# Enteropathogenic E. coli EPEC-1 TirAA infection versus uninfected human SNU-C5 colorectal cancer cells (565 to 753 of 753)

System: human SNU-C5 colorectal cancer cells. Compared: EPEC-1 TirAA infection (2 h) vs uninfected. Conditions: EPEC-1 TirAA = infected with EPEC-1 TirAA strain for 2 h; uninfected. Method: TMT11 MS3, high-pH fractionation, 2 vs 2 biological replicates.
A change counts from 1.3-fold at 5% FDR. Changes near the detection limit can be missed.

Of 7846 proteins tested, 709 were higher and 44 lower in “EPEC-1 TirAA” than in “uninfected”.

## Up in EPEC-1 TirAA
2-amino-3-ketobutyrate coenzyme A ligase (kbl): 22x, 2/2 agree; Glucose-6-phosphate 1-dehydrogenase (zwf): 22x, 2/2 agree; Protein HemX (hemX): 22x, 2/2 agree; Outer membrane lipoprotein RcsF (rcsF): 22x, 2/2 agree; ATP-dependent RNA helicase RhlB (rhlB): 22x, 2/2 agree; Endonuclease 4 (nfo): 22x, 2/2 agree; Lysine-sensitive aspartokinase 3 (lysC): 22x, 2/2 agree; Protein YceI (yceI): 22x, 2/2 agree; Nucleoside-specific channel-forming protein Tsx (tsx): 22x, 2/2 agree; Tryptophan--tRNA ligase (trpS): 21x, 2/2 agree; GTP cyclohydrolase 1 (folE): 21x, 2/2 agree; 33 kDa chaperonin (hslO): 21x, 2/2 agree; LPS-assembly protein LptD (lptD): 21x, 2/2 agree.
Transcription elongation factor GreA (greA): 21x, 2/2 agree; Sulfite reductase [NADPH] hemoprotein beta-component (cysI): 21x, 2/2 agree; Zinc chaperone YjiA (yjiA): 21x, 2/2 agree; Aerobic respiration control protein ArcA (arcA): 21x, 2/2 agree; Orotate phosphoribosyltransferase (pyrE): 21x, 2/2 agree; tRNA-2-methylthio-N(6)-dimethylallyladenosine synthase (miaB): 21x, 2/2 agree; Penicillin-binding protein activator LpoA (lpoA): 21x, 2/2 agree; Glucarate dehydratase (gudD): 21x, 2/2 agree; Sulfate adenylyltransferase subunit 2 (cysD): 21x, 2/2 agree; NAD-dependent malic enzyme (maeA): 21x, 2/2 agree; Growth-regulated alpha protein (CXCL1) from Homo sapiens: 20x, 2/2 agree; UDP-N-acetylmuramoyl-L-alanyl-D-glutamate--2,6-diaminopimelate ligase (murE): 20x, 2/2 agree; Nitrite reductase (NADH) large subunit (nirB): 20x, 2/2 agree.
Beta-ketoacyl-[acyl-carrier-protein] synthase III (fabH): 20x, 2/2 agree; DNA-binding transcriptional dual regulator OxyR (oxyR): 20x, 2/2 agree; GTPase HflX (hflX): 20x, 2/2 agree; Acetyl-coenzyme A carboxylase carboxyl transferase subunit alpha (accA): 20x, 2/2 agree; RNA polymerase-binding transcription factor DksA (dksA): 20x, 2/2 agree; Glutamate--cysteine ligase (gshA): 19x, 2/2 agree; tRNA uridine 5-carboxymethylaminomethyl modification enzyme MnmG (mnmG): 19x, 2/2 agree; Ribonucleoside-diphosphate reductase 2 subunit alpha (nrdE): 19x, 2/2 agree; Phosphoenolpyruvate synthase (ppsA): 19x, 2/2 agree; UDP-N-acetyl-D-mannosamine dehydrogenase (wecC): 19x, 2/2 agree; Glutathione synthetase (gshB): 19x, 2/2 agree; Phosphoenolpyruvate carboxylase (ppc): 19x, 2/2 agree; Uncharacterized protein YibL (yibL): 19x, 2/2 agree.
Multidrug efflux pump subunit AcrB (acrB): 19x, 2/2 agree; tRNA-cytidine(32) 2-sulfurtransferase (ttcA): 19x, 2/2 agree; Ribosomal protein uL16 3-hydroxylase (roxA): 19x, 2/2 agree; 2-C-methyl-D-erythritol 2,4-cyclodiphosphate synthase (ispF): 19x, 2/2 agree; Erythronate-4-phosphate dehydrogenase (pdxB): 18x, 2/2 agree; Chaperedoxin (cnoX): 18x, 2/2 agree; 4-hydroxy-3-methylbut-2-en-1-yl diphosphate synthase (flavodoxin) (ispG): 18x, 2/2 agree; Endoribonuclease YicC (yicC): 18x, 2/2 agree; NADH-quinone oxidoreductase subunit G (nuoG): 18x, 2/2 agree; Maltodextrin phosphorylase (malP): 18x, 2/2 agree; Glycerol dehydrogenase (gldA): 18x, 2/2 agree; Metalloprotease PmbA (pmbA): 18x, 2/2 agree; Biopolymer transport protein ExbB (exbB): 18x, 2/2 agree.
Tail-specific protease (prc): 18x, 2/2 agree; Methionine import ATP-binding protein MetN (metN): 18x, 2/2 agree; RNase adapter protein RapZ (rapZ): 18x, 2/2 agree; UDP-glucose 4-epimerase (galE): 18x, 2/2 agree; Probable ATP-binding protein YbiT (ybiT): 18x, 2/2 agree; Ribose-5-phosphate isomerase A (rpiA): 18x, 2/2 agree; Alanine--tRNA ligase (alaS): 18x, 2/2 agree; ATP-dependent Clp protease ATP-binding subunit ClpX (clpX): 18x, 2/2 agree; Beta sliding clamp (dnaN): 18x, 2/2 agree; Protein UshA (ushA): 18x, 2/2 agree; Bifunctional (p)ppGpp synthase/hydrolase SpoT (spoT): 18x, 2/2 agree; Protein CreA (creA): 18x, 2/2 agree; DNA-binding transcriptional dual regulator CRP (crp): 17x, 2/2 agree.
Type II NADH:quinone oxidoreductase (ndh): 17x, 2/2 agree; Nus factor SuhB (suhB): 17x, 2/2 agree; Glucans biosynthesis protein G (mdoG): 17x, 2/2 agree; Bifunctional protein PutA (putA): 17x, 2/2 agree; Uncharacterized protein YggN (yggN): 17x, 2/2 agree; Arginine--tRNA ligase (argS): 17x, 2/2 agree; NADH-quinone oxidoreductase subunit C/D (nuoC): 17x, 2/2 agree; Lon protease (lon): 17x, 2/2 agree; Gamma-glutamyl phosphate reductase (proA): 17x, 2/2 agree; Signal recognition particle receptor FtsY (ftsY): 17x, 2/2 agree; Small-conductance mechanosensitive channel (mscS): 17x, 2/2 agree; 6-phosphogluconolactonase (pgl): 17x, 2/2 agree; Isoaspartyl dipeptidase (iadA): 17x, 2/2 agree.
Thioredoxin reductase (trxB): 17x, 2/2 agree; Ribonuclease R (rnr): 17x, 2/2 agree; Glutathione reductase (gor): 17x, 2/2 agree; Glucose-1-phosphatase (agp): 17x, 2/2 agree; Uracil-DNA glycosylase (ung): 16x, 2/2 agree; LexA repressor (lexA): 16x, 2/2 agree; Tol-Pal system protein TolB (tolB): 16x, 2/2 agree; N-methyl-L-tryptophan oxidase (solA): 16x, 2/2 agree; Cyclic pyranopterin monophosphate synthase (moaC): 16x, 2/2 agree; NADH-quinone oxidoreductase subunit B (nuoB): 16x, 2/2 agree; Endolytic peptidoglycan transglycosylase RlpA (rlpA): 16x, 2/2 agree; Large ribosomal subunit protein bL25 (rplY): 16x, 2/2 agree; Chromosomal replication initiator protein DnaA (dnaA): 16x, 2/2 agree.
Periplasmic chaperone Spy (spy): 15x, 2/2 agree; GTP cyclohydrolase 1 type 2 homolog (ybgI): 15x, 2/2 agree; Glycerol-3-phosphate dehydrogenase [NAD(P)+] (gpsA): 15x, 2/2 agree; Bifunctional chorismate mutase/prephenate dehydratase (pheA): 14x, 2/2 agree; D-galactose/methyl-galactoside binding periplasmic protein MglB (mglB): 14x, 2/2 agree; HTH-type transcriptional repressor PurR (purR): 14x, 2/2 agree; Peptidase T (pepT): 14x, 2/2 agree; Aspartate--ammonia ligase (asnA): 14x, 2/2 agree; Molybdenum cofactor biosynthesis protein B (moaB): 14x, 2/2 agree; Outer membrane protein assembly factor BamB (bamB): 14x, 2/2 agree; Sec-independent protein translocase protein TatB (tatB): 14x, 2/2 agree; Putative glutamine amidotransferase YafJ (yafJ): 14x, 2/2 agree; Chromosome partition protein MukF (mukF): 14x, 2/2 agree.
Uncharacterized oxidoreductase YhhX (yhhX): 14x, 2/2 agree; Nucleoside diphosphate kinase (ndk): 14x, 2/2 agree; 3-mercaptopyruvate sulfurtransferase (sseA): 13x, 2/2 agree; KHG/KDPG aldolase (eda): 13x, 2/2 agree; Formate-dependent phosphoribosylglycinamide formyltransferase (purT): 13x, 2/2 agree; Phosphomannomutase (manB): 13x, 2/2 agree; NADPH-dependent ferric-chelate reductase (yqjH): 13x, 2/2 agree; GTP cyclohydrolase-2 (ribA): 13x, 2/2 agree; Sulfate adenylyltransferase subunit 1 (cysN): 13x, 2/2 agree; tRNA (guanine-N(7)-)-methyltransferase (trmB): 12x, 2/2 agree; Protein YrdA (yrdA): 12x, 2/2 agree; DNA topoisomerase 4 subunit A (parC): 12x, 2/2 agree; Aconitate hydratase A (acnA): 12x, 2/2 agree.
Catecholate siderophore receptor Fiu (fiu): 12x, 2/2 agree; Pyruvate dehydrogenase complex repressor (pdhR): 11x, 2/2 agree; NADH-quinone oxidoreductase subunit F (nuoF): 11x, 2/2 agree; Bifunctional protein Aas (aas): 11x, 2/2 agree; Farnesyl diphosphate synthase (ispA): 11x, 2/2 agree; Probable ATP-dependent transporter SufC (sufC): 11x, 2/2 agree; Ribosomal RNA large subunit methyltransferase I (rlmI): 11x, 2/2 agree; Dual-action ribosomal maturation protein DarP (darP): 11x, 2/2 agree; Cyclic di-GMP-binding protein (bcsB): 10x, 2/2 agree; Lipoprotein-releasing system ATP-binding protein LolD (lolD): 10x, 2/2 agree; ATP-dependent RNA helicase RhlE (rhlE): 10x, 2/2 agree; HTH-type transcriptional repressor AllR (allR): 10x, 2/2 agree; Transcription-repair-coupling factor (mfd): 10x, 2/2 agree.
Glycerol-3-phosphate acyltransferase (plsB): 9.9x, 2/2 agree; Penicillin-binding protein 1A (mrcA): 9.7x, 2/2 agree; Protein FdhE (fdhE): 9.6x, 2/2 agree; Methionine synthase (metH): 9.5x, 2/2 agree; Glutamate synthase [NADPH] small chain (gltD): 9.3x, 2/2 agree; Truncated inactive ribonuclease PH (rph): 9.3x, 2/2 agree; Formate dehydrogenase-O major subunit (fdoG): 9.3x, 2/2 agree; L-serine dehydratase 2 (sdaB): 9.2x, 2/2 agree; Nicotinate-nucleotide pyrophosphorylase [carboxylating] (nadC): 9x, 2/2 agree; Uncharacterized protein YbiB (ybiB): 8.8x, 2/2 agree; 7-carboxy-7-deazaguanine synthase (queE): 8.8x, 2/2 agree; Ribonuclease 3 (rnc): 8.8x, 2/2 agree; Ribosomal RNA large subunit methyltransferase E (rlmE): 8.6x, 2/2 agree.
Uncharacterized metal-dependent hydrolase YcfH (ycfH): 8.6x, 2/2 agree; Probable protease SohB (sohB): 8.6x, 2/2 agree; UDP-N-acetylglucosamine 1-carboxyvinyltransferase (murA): 8.5x, 2/2 agree; Ribose import binding protein RbsB (rbsB): 8.5x, 2/2 agree; Molybdopterin-synthase adenylyltransferase (moeB): 8.5x, 2/2 agree; DNA-binding dual transcriptional regulator OmpR (ompR): 8.1x, 2/2 agree; tRNA pseudouridine synthase D (truD): 8.1x, 2/2 agree; Lactaldehyde reductase (fucO): 8.1x, 2/2 agree; ECF RNA polymerase sigma-E factor (rpoE): 8.1x, 2/2 agree; Chromosome partition protein MukB (mukB): 8x, 2/2 agree; Phosphoadenosine 5'-phosphosulfate reductase (cysH): 7.9x, 2/2 agree; Protein YcgL (ycgL): 7.8x, 2/2 agree; HTH-type transcriptional regulator IscR (iscR): 7.7x, 2/2 agree.
Pyruvate formate-lyase 1-activating enzyme (pflA): 7.5x, 2/2 agree; Cell division protein FtsP (ftsP): 7.4x, 2/2 agree; DNA-binding transcriptional dual regulator NagC (nagC): 7.3x, 2/2 agree; Purine nucleoside phosphoramidase (hinT): 7.2x, 2/2 agree; Glucose-6-phosphate isomerase (pgi): 7.1x, 2/2 agree; Alkaline phosphatase (phoA): 7.1x, 2/2 agree; DNA polymerase I (polA): 6.8x, 2/2 agree; Uncharacterized protein YheO (yheO): 6.8x, 2/2 agree; Probable L-ascorbate-6-phosphate lactonase UlaG (ulaG): 6.5x, 2/2 agree; Histidinol dehydrogenase (hisD): 6.5x, 2/2 agree; UDP-N-acetylglucosamine--N-acetylmuramyl-(pentapeptide) pyrophosphoryl-undecaprenol N-acetylglucosamine transferase (murG): 6.3x, 2/2 agree; Glycine betaine/proline betaine transport system ATP-binding protein ProV (proV): 6.3x, 2/2 agree; Cell division protein ZapD (zapD): 6.2x, 2/2 agree.
Lipid A biosynthesis lauroyltransferase (lpxL): 5.8x, 2/2 agree; Beta-barrel assembly-enhancing protease (bepA): 5.7x, 2/2 agree; UvrABC system protein A (uvrA): 5.7x, 2/2 agree; Sulfite reductase [NADPH] flavoprotein alpha-component (cysJ): 5.6x, 2/2 agree; UPF0502 protein YceH (yceH): 5.6x, 2/2 agree; Peptidyl-tRNA hydrolase (pth): 5.2x, 2/2 agree; Probable GTP-binding protein EngB (engB): 5.1x, 2/2 agree; Probable transporter YedE (yedE): 4.9x, 2/2 agree; Probable ATP-binding protein YheS (yheS): 4.6x, 2/2 agree; mRNA decay activator protein ZFP36 (ZFP36) from Homo sapiens: 4.6x, 2/2 agree; DNA ligase (ligA): 3.9x, 2/2 agree; Interferon regulatory factor 1 (IRF1) from Homo sapiens: 3.3x, 2/2 agree; Class E basic helix-loop-helix protein 40 (BHLHE40) from Homo sapiens: 3.1x, 2/2 agree.
Vacuolar protein sorting-associated protein 41 homolog (VPS41) from Homo sapiens: 2.3x, 2/2 agree; Urokinase-type plasminogen activator (PLAU) from Homo sapiens: 1.9x, 2/2 agree; Tumor necrosis factor alpha-induced protein 3 (TNFAIP3) from Homo sapiens: 1.8x, 2/2 agree; Focadhesin (FOCAD) from Homo sapiens: 1.8x, 2/2 agree; Urokinase plasminogen activator surface receptor (PLAUR) from Homo sapiens: 1.7x, 2/2 agree; mRNA decay activator protein ZFP36L1 (ZFP36L1) from Homo sapiens: 1.6x, 2/2 agree; Mitochondrial import inner membrane translocase subunit TIM44 (TIMM44) from Homo sapiens: 1.3x, 2/2 agree.